## CDK5RAP2 co-immunoprecipitation from nocodazole-treated human iPSC-derived neural stem cells

Day-15 neural stem cells derived from human induced pluripotent stem cells were treated with 3.3 µM nocodazole, a drug that depolymerizes microtubules, before lysis. Endogenous CDK5RAP2, a pericentriolar protein that anchors gamma-tubulin ring complexes, was immunoprecipitated and compared with beads processed without antibody from equally treated cells.

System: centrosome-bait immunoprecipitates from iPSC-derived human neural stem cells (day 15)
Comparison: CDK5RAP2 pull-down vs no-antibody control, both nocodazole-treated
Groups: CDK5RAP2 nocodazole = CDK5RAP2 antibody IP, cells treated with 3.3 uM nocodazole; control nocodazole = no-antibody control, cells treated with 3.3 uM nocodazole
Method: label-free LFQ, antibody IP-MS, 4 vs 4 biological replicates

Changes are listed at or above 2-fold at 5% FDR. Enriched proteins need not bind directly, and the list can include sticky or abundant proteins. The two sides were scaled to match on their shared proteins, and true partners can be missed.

Of 244 proteins compared, 65 were enriched.

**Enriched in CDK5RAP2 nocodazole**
HSP90B1: 11x, 4/4 agree

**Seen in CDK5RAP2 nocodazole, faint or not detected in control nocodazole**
CDK5RAP2: 4/4 replicates
H3-3A/H3C1/H3-4/…: 4/4 replicates
DYNLL2: 4/4 replicates
SOAT1: 4/4 replicates
PRKAR2A: 4/4 replicates
PCNT: 4/4 replicates
PHLDB1: 4/4 replicates
OGA: 4/4 replicates
AKAP9: 4/4 replicates
PCM1: 4/4 replicates
MIB1: 4/4 replicates
ARGLU1: 4/4 replicates
TPM2: 4/4 replicates
PRKAR2B: 4/4 replicates
EIF2B4: 4/4 replicates
EIF2B1: 4/4 replicates
EIF2B2: 4/4 replicates
WDR1: 4/4 replicates
PDE4DIP: 4/4 replicates
PRKACA: 4/4 replicates
LZTS2: 4/4 replicates
EIF2B3: 4/4 replicates
TPM4: 4/4 replicates
EIF2B5: 4/4 replicates
HMGCR: 4/4 replicates
GIT1: 4/4 replicates
RPL23: 4/4 replicates
ERH: 4/4 replicates
ATRX: 4/4 replicates
KIF20A: 4/4 replicates
RAD50: 4/4 replicates
DDX5: 4/4 replicates
CENPF: 4/4 replicates
RPL17: 4/4 replicates
GRN: 4/4 replicates
MYL4: 4/4 replicates
TFG: 4/4 replicates
ARHGEF7: 4/4 replicates
NONO: 4/4 replicates
LRRFIP2: 4/4 replicates
SRP14: 4/4 replicates
NEXN: 4/4 replicates
PABPC1/PABPC3: 4/4 replicates
RPS11: 4/4 replicates
RPL7: 4/4 replicates
LIN28A: 4/4 replicates
RPL23A: 4/4 replicates
GLS: 4/4 replicates
HNRNPAB: 4/4 replicates
RPL7A: 4/4 replicates
SLMAP: 4/4 replicates
RASAL2: 4/4 replicates
PDHB: 4/4 replicates
LYZ: 4/4 replicates
RPS9: 4/4 replicates
FLII: 4/4 replicates
CPSF6: 4/4 replicates
RPL14: 4/4 replicates
MRE11: 4/4 replicates
ANKEF1: 4/4 replicates
SNRPG/SNRPGP15: 4/4 replicates
MRPL12: 4/4 replicates
DLST: 4/4 replicates
FAM171A1: 4/4 replicates

With microtubules disrupted, CDK5RAP2 still co-purified with pericentrin, AKAP9, the PKA regulatory subunit RII-alpha, the centriolar satellite scaffold PCM1 and the satellite E3 ligase MIB1. Endoplasmin is an abundant endoplasmic reticulum chaperone and may be a nonspecific co-purifier.